PA14_46540, phospholipase D in Pseudomonas aeruginosa [A0A0H2Z8A6]

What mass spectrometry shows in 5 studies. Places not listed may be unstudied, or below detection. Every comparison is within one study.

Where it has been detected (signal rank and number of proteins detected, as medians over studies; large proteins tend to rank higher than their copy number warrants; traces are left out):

  pellicle biofilm — rank 950 of 1800 (1 study)
  cultured cells — rank 1400 of 2700 (4 studies, 730 to 1600)

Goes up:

  6 h vs 1 h of growth [Pseudomonas aeruginosa PA14 liquid cultures]: 1.8× (n=4)

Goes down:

  nutrient-replete growth vs 48 h nitrogen starvation [Pseudomonas aeruginosa UCBPP-PA14 cells in MOPS minimal medium]: 10× (n=4)